Nuclear-fraction proteome of human foreskin fibroblasts 3 hours after HSV-1 RF infection

Primary human foreskin fibroblasts carrying a non-targeting control construct were infected with HSV-1 RF, a herpes simplex virus 1 strain whose ICP0 has a RING-finger mutation and so provokes an innate immune response, and compared with mock-infected cells at 3 hours. Nuclear extracts were prepared with a detergent-based kit; such extracts also carry along cytoskeleton and some ER membranes.

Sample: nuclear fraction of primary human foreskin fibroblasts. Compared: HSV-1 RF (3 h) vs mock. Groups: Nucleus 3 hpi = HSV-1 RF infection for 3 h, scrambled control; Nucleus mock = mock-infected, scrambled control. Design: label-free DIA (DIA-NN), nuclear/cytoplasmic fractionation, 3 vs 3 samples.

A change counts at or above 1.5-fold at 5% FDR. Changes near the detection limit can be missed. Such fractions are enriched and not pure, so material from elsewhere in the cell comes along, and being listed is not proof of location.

Of 3969 proteins compared, 29 were higher and 61 lower in “Nucleus 3 hpi” than in “Nucleus mock”.

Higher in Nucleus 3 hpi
symbol	protein id	factor
GRB2	P62993	8.9×
SLFN5	Q08AF3	7.8×
FIS1	Q9Y3D6	3.4×
SNX2	O60749	3×
JUNB	P17275	2.8×
PABPC1	P11940	2.7×
SMTN	P53814	2.4×
FILIP1L	Q4L180	2.4×
FLNC	Q14315	2.3×
DAPK3	O43293	2.2×
MKRN2	Q9H000	2.2×
CCNK	O75909	2.1×
SUPT16H	Q9Y5B9	1.9×
ARPC5	O15511	1.9×
SSRP1	Q08945	1.8×
ARPC2	O15144	1.8×
SRC	P12931	1.8×
PARP1	P09874	1.8×
NFKB1	P19838	1.7×
PEAK1	Q9H792	1.7×
ARPC1A	Q92747	1.7×
ACTR3	P61158	1.7×
LUZP1	Q86V48	1.7×
FAM120C	Q9NX05	1.7×
PABPC4	Q13310	1.7×
ACTR2	P61160	1.7×
FUBP3	Q96I24	1.6×
RBM6	P78332	1.6×
TFAP2A	P05549	1.5×

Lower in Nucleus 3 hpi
gene	protein id	factor
COL1A1	P02452	5.6×
COL1A2	P08123	5.2×
UPF1	Q92900	4.1×
TNC	P24821	3.9×
THBS1	P07996	3.1×
PWP1	Q13610	2.6×
COL5A2	P05997	2.6×
FTH1	P02794	2.6×
EMILIN1	Q9Y6C2	2.6×
P4HA1	P13674	2.5×
HDLBP	Q00341	2.5×
TGM2	P21980	2.3×
FMR1	Q06787	2.2×
FXR2	P51116	2.2×
COL5A1	P20908	2.2×
RPS10	P46783	2.1×
COL12A1	Q99715	2×
P4HA2	O15460	2×
TXNIP	Q9H3M7	2×
QSOX1	O00391	2×
FXR1	P51114	2×
PURA	Q00577	1.9×
FN1	P02751	1.9×
RRBP1	Q9P2E9	1.9×
CEMIP	Q8WUJ3	1.9×
HLA-A	P04439	1.9×
PARP4	Q9UKK3	1.9×
CCN2	P29279	1.9×
RBM26	Q5T8P6	1.9×
MVP	Q14764	1.8×
CTSD	P07339	1.8×
EIF3K	Q9UBQ5	1.8×
MMP14	P50281	1.8×
LARP1	Q6PKG0	1.8×
NCOA4	Q13772	1.8×
EIF3A	Q14152	1.8×
FTL	P02792	1.7×
P4HB	P07237	1.7×
HSPG2	P98160	1.7×
RPS20	P60866	1.7×
EIF3D	O15371	1.7×
RPS6KA3	P51812	1.6×
SCAF4	O95104	1.6×
EIF3F	O00303	1.6×
EIF3E	P60228	1.6×
RPSA	P08865	1.6×
CSPG4	Q6UVK1	1.6×
TIMP3	P35625	1.6×
GLG1	Q92896	1.6×
RPL31	P62899	1.6×
ATP2A2	P16615	1.6×
EIF3L	Q9Y262	1.6×
TGFBI	Q15582	1.6×
PCNA	P12004	1.5×
RPS21	P63220	1.5×
EIF3I	Q13347	1.5×
PCM1	Q15154	1.5×
HSPA5	P11021	1.5×
GOLGA3	Q08378	1.5×
CD109	Q6YHK3	1.5×
RPS3A	P61247	1.5×

Collagens, prolyl 4-hydroxylases, fibronectin and other matrix proteins fall, likely reflecting ER-associated secretory cargo that co-sediments with nuclei. Rising proteins include the FACT complex (SUPT16H, SSRP1), PARP1, NF-kappa-B p105 and several Arp2/3 subunits, and the fragile X family RNA-binding proteins FMR1, FXR1 and FXR2 decline together. Because this is a crude nuclear pellet, some changes may reflect shifts in what co-purifies with nuclei rather than true nuclear import.